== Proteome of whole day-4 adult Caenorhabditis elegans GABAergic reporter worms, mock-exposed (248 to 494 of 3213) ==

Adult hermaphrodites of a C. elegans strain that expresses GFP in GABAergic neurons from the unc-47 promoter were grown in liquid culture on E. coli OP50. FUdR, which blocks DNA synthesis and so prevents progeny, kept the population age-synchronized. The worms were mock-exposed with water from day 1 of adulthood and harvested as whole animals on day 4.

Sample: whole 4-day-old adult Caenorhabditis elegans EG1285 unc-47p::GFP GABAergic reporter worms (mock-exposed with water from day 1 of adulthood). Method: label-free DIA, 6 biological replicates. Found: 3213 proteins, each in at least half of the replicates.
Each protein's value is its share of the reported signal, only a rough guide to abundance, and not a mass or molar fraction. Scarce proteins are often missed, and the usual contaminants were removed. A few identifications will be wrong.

chc-1 (Probable clathrin heavy chain 1); 0.07%
B0250.5 (Probable 3-hydroxyisobutyrate dehydrogenase, mitochondrial); 0.07%
R53.4 (Putative ATP synthase subunit f, mitochondrial); 0.07%
bcf-1 (GEI-4 (Four) Interacting protein); 0.07%
CELE_T13F3.6 (DUF19 domain-containing protein); 0.069%
lmp-1 (LAMP family protein lmp-1); 0.069%
nlp-31/nlp-29/nlp-28 (Neuropeptide-like protein 31); 0.069%
ard-1 (Alcohol/Ribitol Dehydrogenase family); 0.069%
gdi-1 (Rab GDP dissociation inhibitor); 0.069%
rpl-27 (Large ribosomal subunit protein eL27); 0.068%
CELE_F23C8.5 (Electron transfer flavoprotein subunit beta); 0.068%
pyk-1 (Pyruvate kinase); 0.068%
ttr-16 (Transthyretin-like protein 16); 0.067%
vit-4 (Vitellogenin-4); 0.067%
kin-2 (cAMP-dependent protein kinase regulatory subunit); 0.066%
sec-61.b (Protein transport protein Sec61 subunit beta); 0.066%
ssb-1 (Sjogren Syndrome antigen B homolog); 0.066%
F27D4.1 (Probable electron transfer flavoprotein subunit alpha, mitochondrial); 0.066%
lmn-1 (Lamin-1); 0.066%
fkb-2 (peptidylprolyl isomerase); 0.065%
hpd-1 (4-hydroxyphenylpyruvate dioxygenase); 0.065%
suca-1 (Succinate--CoA ligase [ADP-forming] subunit beta, mitochondrial); 0.065%
gpi-1 (Glucose-6-phosphate isomerase); 0.065%
vgln-1 (ViGiLN homolog); 0.064%
ifb-2 (Intermediate filament protein ifb-2); 0.064%
rmd-2 (TPR_REGION domain-containing protein); 0.064%
kdp-1 (KASH (Klarsicht/ANC-1/Syne Homology) Domain Protein); 0.064%
pbs-4 (Proteasome subunit beta type-2); 0.064%
nol-56 (Nucleolar protein 56); 0.064%
rps-17 (Small ribosomal subunit protein eS17); 0.064%
rpl-13A (Large ribosomal subunit protein uL13); 0.063%
mce-1 (Mitochondrial methylmalonyl-CoA epimerase); 0.063%
nap-1 (Nucleosome Assembly Protein); 0.062%
rpl-21 (Large ribosomal subunit protein eL21); 0.062%
K12H4.5 (Uncharacterized protein K12H4.5); 0.062%
CELE_T24H7.9 (GyrI-like domain-containing protein); 0.061%
vha-16 (V-type proton ATPase subunit); 0.061%
ifc-2 (Intermediate filament protein ifc-2); 0.061%
dhs-12 (DeHydrogenases, Short chain); 0.061%
vig-1 (HABP4_PAI-RBP1 domain-containing protein); 0.061%
let-767 (Very-long-chain 3-oxooacyl-coA reductase let-767); 0.061%
cdc-48.1 (Transitional endoplasmic reticulum ATPase homolog 1); 0.06%
ndua-12 (Probable NADH dehydrogenase [ubiquinone] 1 alpha subcomplex subunit 12); 0.06%
CELE_ZK1321.4 (PDZ domain-containing protein); 0.06%
daf-41 (Co-chaperone protein daf-41); 0.06%
lbp-6 (Fatty acid-binding protein homolog 6); 0.06%
prmt-1 (Protein arginine N-methyltransferase 1); 0.06%
CELE_ZK1320.9 (Acetyl-CoA hydrolase); 0.06%
hsp-16.1 (Heat shock protein Hsp-16.1/Hsp-16.11); 0.06%
ipgm-1 (2,3-bisphosphoglycerate-independent phosphoglycerate mutase); 0.059%
tspo-1 (TranSlocator PrOtein homolog); 0.059%
nubp-1 (Cytosolic Fe-S cluster assembly factor NUBP1 homolog); 0.059%
pam-1 (Puromycin-sensitive aminopeptidase); 0.059%
car-1 (Protein LSM14 homolog car-1); 0.058%
isp-1 (Cytochrome b-c1 complex subunit Rieske, mitochondrial); 0.058%
tcc-1 (Transmembrane and Coiled-Coil protein); 0.058%
kars-1 (Lysine--tRNA ligase); 0.058%
fah-1 (Fumarylacetoacetase); 0.058%
chch-3 (MICOS complex subunit MIC19); 0.058%
cysl-2 (Bifunctional L-3-cyanoalanine synthase/cysteine synthase); 0.058%
far-1 (Fatty-acid and retinol-binding protein 1); 0.057%
CELE_T02H6.11 (Cytochrome b-c1 complex subunit 7); 0.057%
gst-26 (Glutathione S-Transferase); 0.057%
ndua-5 (Probable NADH dehydrogenase [ubiquinone] 1 alpha subcomplex subunit 5); 0.057%
sgt-1 (SGTA_dimer domain-containing protein); 0.057%
egl-45 (Eukaryotic translation initiation factor 3 subunit A); 0.057%
CELE_VF13D12L.3 (Malate dehydrogenase); 0.056%
hrpa-1 (Heterogeneous nuclear ribonucleoprotein A1); 0.055%
CELE_F59C6.5 (NADH dehydrogenase [ubiquinone] 1 beta subcomplex subunit 10); 0.055%
glrx-10 (Glutaredoxin domain-containing protein); 0.055%
acaa-2 (ACetyl-CoA Acyltransferase 2 homolog); 0.055%
imb-3 (Importin N-terminal domain-containing protein); 0.055%
eif-6 (Eukaryotic translation initiation factor 6); 0.055%
rpl-32 (60S ribosomal protein L32); 0.055%
gta-1 (Probable 4-aminobutyrate aminotransferase, mitochondrial); 0.055%
pbs-2 (Proteasome subunit beta); 0.055%
rps-8 (Small ribosomal subunit protein eS8); 0.055%
eif-3.I (Eukaryotic translation initiation factor 3 subunit I); 0.054%
ifa-1 (Intermediate filament protein ifa-1); 0.054%
let-70 (Ubiquitin-conjugating enzyme E2 2); 0.054%
dlst-1 (Dihydrolipoyllysine-residue succinyltransferase component of 2-oxoglutarate dehydrogenase complex, mitochondrial); 0.054%
enpl-1 (Endoplasmin homolog); 0.054%
mif-2 (MIF-like protein mif-2); 0.054%
yop-1 (Receptor expression-enhancing protein); 0.054%
rpl-35 (Large ribosomal subunit protein uL29); 0.053%
CELE_F45H10.2 (Cytochrome b-c1 complex subunit 8); 0.053%
eif-3.B (Eukaryotic translation initiation factor 3 subunit B); 0.053%
gst-1 (Glutathione S-transferase P); 0.052%
nkb-3 (Probable sodium/potassium-transporting ATPase subunit beta-3); 0.052%
C39D10.7 (Chondroitin proteoglycan 2); 0.052%
got-1.2 (Aspartate aminotransferase, cytoplasmic); 0.052%
lfi-1 (Lin-5 (Five) Interacting protein); 0.052%
dld-1 (Dihydrolipoyl dehydrogenase, mitochondrial); 0.052%
sdhb-1 (Succinate dehydrogenase [ubiquinone] iron-sulfur subunit, mitochondrial); 0.052%
asp-4 (Aspartic protease 4); 0.051%
hach-1 (3-hydroxyisobutyryl-CoA hydrolase, mitochondrial); 0.051%
dhs-28 (SCP2 domain-containing protein); 0.051%
pgl-1 (Guanyl-specific ribonuclease pgl-1); 0.051%
C34E7.4 (GM2 Activator Protein family member); 0.051%
gst-27 (Glutathione S-Transferase); 0.051%
gtbp-1 (Ras GTPase-activating protein-binding protein gtbp-1); 0.051%
CELE_ZK1058.9 (Uncharacterized protein); 0.051%
CELE_H01G02.1 (Apple domain-containing protein); 0.05%
upb-1 (CN hydrolase domain-containing protein); 0.05%
vha-15 (Probable V-type proton ATPase subunit H 2); 0.05%
ampd-1 (AMP deaminase); 0.05%
lec-8 (Probable galaptin lec-8); 0.05%
nex-1 (Annexin); 0.049%
mmcm-1 (Probable methylmalonyl-CoA mutase, mitochondrial); 0.049%
ttr-48 (TransThyretin-Related family domain); 0.049%
F33H2.3 (Acidic leucine-rich nuclear phosphoprotein 32-related protein 1); 0.049%
myo-2 (Myosin-2); 0.049%
eif-3.G (Eukaryotic translation initiation factor 3 subunit G); 0.049%
CELE_F45H10.3 (NADH dehydrogenase [ubiquinone] 1 alpha subcomplex subunit 7); 0.049%
rplp-1 (Large ribosomal subunit protein P1); 0.048%
dhs-31 (DeHydrogenases, Short chain); 0.048%
vha-11 (V-type proton ATPase subunit C); 0.048%
CELE_F55B11.2 (DUF19 domain-containing protein); 0.048%
erm-1 (Moesin/ezrin/radixin homolog 1); 0.048%
ech-1.2 (Enoyl-CoA Hydratase); 0.048%
gpd-1 (Glyceraldehyde-3-phosphate dehydrogenase 1); 0.048%
decr-1.1 (Uncharacterized oxidoreductase F53C11.3); 0.047%
C05C10.3 (Probable succinyl-CoA:3-ketoacid coenzyme A transferase, mitochondrial); 0.047%
CELE_F36A2.7 (Cytochrome c oxidase subunit 4); 0.047%
gsy-1 (Glycogen [starch] synthase); 0.047%
atn-1 (Alpha-actinin, sarcomeric); 0.046%
asb-2 (ATP synthase F(0) complex subunit B2, mitochondrial); 0.046%
ZC434.8 (Probable arginine kinase ZC434.8); 0.046%
pes-9 (M20_dimer domain-containing protein); 0.046%
hsp-43 (SHSP domain-containing protein); 0.046%
trap-4 (Translocon-associated protein subunit delta); 0.046%
rpb-7 (DNA-directed RNA polymerase II subunit RPB7); 0.046%
prdx-3 (Probable peroxiredoxin prdx-3); 0.046%
cey-4 (CSD domain-containing protein); 0.046%
lec-3 (32 kDa beta-galactoside-binding lectin lec-3); 0.045%
ttr-2 (Transthyretin-like protein 2); 0.045%
nuo-5 (NADH-ubiquinone oxidoreductase 75 kDa subunit, mitochondrial); 0.045%
gcst-1 (Aminomethyltransferase); 0.045%
CELE_R06C1.4 (RRM domain-containing protein); 0.045%
CELE_Y39G8B.1 (Aldo_ket_red domain-containing protein); 0.045%
ifa-4 (Intermediate filament protein ifa-4); 0.045%
sod-1 (Superoxide dismutase [Cu-Zn]); 0.045%
CELE_F44E7.4 (Insulin-degrading enzyme); 0.044%
pph-6 (Serine/threonine-protein phosphatase 6 catalytic subunit); 0.044%
cox-7c (Cytochrome c oxidase polypeptide VIIc); 0.044%
gst-24 (Glutathione S-Transferase); 0.044%
cct-5 (T-complex protein 1 subunit epsilon); 0.044%
cct-1 (T-complex protein 1 subunit alpha); 0.044%
tars-1 (Threonine--tRNA ligase, cytoplasmic); 0.044%
pfn-3 (Profilin-3); 0.044%
CELE_W05H9.1 (Lysosome-Related Organelle protein); 0.044%
cct-2 (T-complex protein 1 subunit beta); 0.044%
asp-6 (Aspartic protease 6); 0.043%
gldc-1 (Glycine cleavage system P protein); 0.043%
C31C9.2 (D-3-phosphoglycerate dehydrogenase); 0.043%
ucr-11 (Ubiquinol-Cytochrome c oxidoReductase complex); 0.043%
CELE_E04F6.8 (Cuticle protein); 0.043%
CELE_Y69A2AR.28 (PEST proteolytic signal-containing nuclear protein); 0.043%
cct-7 (T-complex protein 1 subunit eta); 0.043%
rpl-11.1 (Large ribosomal subunit protein uL5A); 0.043%
CELE_R05F9.6 (phosphoglucomutase (alpha-D-glucose-1,6-bisphosphate-dependent)); 0.043%
sucl-1 (Succinate--CoA ligase [ADP/GDP-forming] subunit alpha, mitochondrial); 0.042%
uba-1 (UBA_e1_C domain-containing protein); 0.042%
C30G12.2 (C-factor); 0.042%
hmg-1.1 (HMG box domain-containing protein); 0.042%
perm-2 (PERMeable eggshell); 0.042%
rab-10 (Ras-related protein Rab-10); 0.042%
lin-53 (Probable histone-binding protein lin-53); 0.042%
CELE_Y43F4B.5 (Phosphoglucomutase); 0.042%
scl-2 (SCP domain-containing protein); 0.042%
adah-1 (A_deaminase domain-containing protein); 0.042%
pas-5 (Proteasome subunit alpha type-5); 0.042%
F09B12.3 (Putative phospholipase B-like 2); 0.041%
rad-23 (UV excision repair protein RAD23); 0.041%
fars-3 (Phenylalanine--tRNA ligase beta subunit); 0.041%
copb-2 (Probable coatomer subunit beta'); 0.041%
ule-4 (UPF0375 protein ule-4); 0.041%
ife-3 (Eukaryotic translation initiation factor 4E-3); 0.041%
C24A3.2 (Neuropeptide-like peptide 36); 0.041%
hel-1 (Spliceosome RNA helicase DDX39B homolog); 0.041%
myo-1 (Myosin-1); 0.041%
vha-10 (Probable V-type proton ATPase subunit G); 0.04%
pyc-1 (Pyruvate carboxylase 1); 0.04%
ivd-1 (Isovaleryl-CoA dehydrogenase, mitochondrial); 0.04%
bcat-1 (Branched-chain-amino-acid aminotransferase, cytosolic); 0.04%
far-6 (Fatty Acid/Retinol binding protein); 0.04%
eif-3.D (Eukaryotic translation initiation factor 3 subunit D); 0.04%
pas-7 (Proteasome subunit alpha type-3); 0.04%
mrpl-24 (Large ribosomal subunit protein uL24m); 0.04%
C35B1.5 (Thioredoxin domain-containing protein); 0.039%
nmy-1 (Non-muscle MYosin); 0.039%
lec-4 (Galectin); 0.039%
CELE_F46H5.7 (TDP43_N domain-containing protein); 0.039%
CELE_R151.2 (ribose-phosphate diphosphokinase); 0.039%
pars-1 (proline--tRNA ligase); 0.039%
nog-1 (Nucleolar GTP-binding protein 1); 0.039%
ctsa-1.1 (Serine carboxypeptidase ctsa-1.1); 0.039%
plp-1 (Transcriptional activator plp-1); 0.039%
idhb-1 (Probable isocitrate dehydrogenase [NAD] subunit beta, mitochondrial); 0.039%
cap-1 (F-actin-capping protein subunit alpha); 0.039%
CELE_T25C12.3 (EGF-like domain-containing protein); 0.039%
fib-1 (rRNA 2'-O-methyltransferase fibrillarin); 0.039%
nduf-7 (Probable NADH dehydrogenase [ubiquinone] iron-sulfur protein 7, mitochondrial); 0.038%
hrpr-1 (Heterogeneous nuclear RibonucleoProtein (HnRNP) R homolog); 0.038%
tald-1 (Transaldolase); 0.038%
hsp-17 (SHSP domain-containing protein); 0.038%
asg-1 (Probable ATP synthase subunit g 1, mitochondrial); 0.038%
mek-5 (KH domain-containing protein); 0.038%
nasp-2 (SHNi-TPR domain-containing protein); 0.038%
npa-1 (Nematode Polyprotein Allergen related); 0.038%
T22D1.3 (Inosine-5'-monophosphate dehydrogenase); 0.038%
skpo-1 (Peroxidase skpo-1); 0.037%
C32D5.8 (Thioredoxin domain-containing protein); 0.037%
rpt-3 (Probable 26S proteasome regulatory subunit 6B); 0.037%
CELE_K06G5.1 (VWFA domain-containing protein); 0.037%
ZK550.6 (Probable phytanoyl-CoA dioxygenase); 0.037%
daf-22 (Non-specific lipid-transfer protein-like 2); 0.037%
CELE_Y47G6A.22 (3-oxoacyl-[acyl-carrier-protein] reductase FabG); 0.037%
sax-7 (Fibronectin type-III domain-containing protein); 0.036%
ttr-45 (TransThyretin-Related family domain); 0.036%
rab-1 (RAB family); 0.036%
unc-70 (Spectrin beta chain); 0.036%
ostb-1 (Dolichyl-diphosphooligosaccharide--protein glycosyltransferase 48 kDa subunit); 0.036%
nmt-1 (Probable glycylpeptide N-tetradecanoyltransferase); 0.036%
CELE_Y43F8B.1 (Prion-like-(Q/N-rich)-domain-bearing protein); 0.036%
vab-10 (GAR domain-containing protein); 0.036%
lbp-9 (Fatty acid-binding protein homolog 9); 0.036%
cox-5A (Cytochrome c oxidase subunit 5A, mitochondrial); 0.036%
nucl-1 (Nucleolin homolog 1); 0.036%
CELE_Y53G8AR.6 (SAP domain-containing protein); 0.035%
cars-1 (cysteine--tRNA ligase); 0.035%
rab-7 (RAB family); 0.035%
eif-3.C (Eukaryotic translation initiation factor 3 subunit C); 0.035%
hex-1 (Beta-hexosaminidase A); 0.035%
ule-2 (Uterine Lumin Expressed/locailized); 0.035%
rpl-28 (Large ribosomal subunit protein eL28); 0.035%
aars-2 (Alanine--tRNA ligase, cytoplasmic); 0.035%
dars-1 (Aspartate--tRNA ligase, cytoplasmic); 0.035%
exc-15 (Aldo_ket_red domain-containing protein); 0.034%
ketn-1 (Kettin homolog); 0.034%
rbm-3.1 (RRM domain-containing protein); 0.034%
CELE_F22B5.4 (Mitochondrial cytochrome c oxidase subunit VIa); 0.034%
ribo-1 (Dolichyl-diphosphooligosaccharide--protein glycosyltransferase subunit 1); 0.034%
nkb-1 (Sodium/potassium-transporting ATPase subunit beta-1); 0.034%
C37C3.2 (Eukaryotic translation initiation factor 5); 0.034%
pas-1 (Proteasome subunit alpha type-6); 0.034%
rsp-3 (Probable splicing factor, arginine/serine-rich 3); 0.034%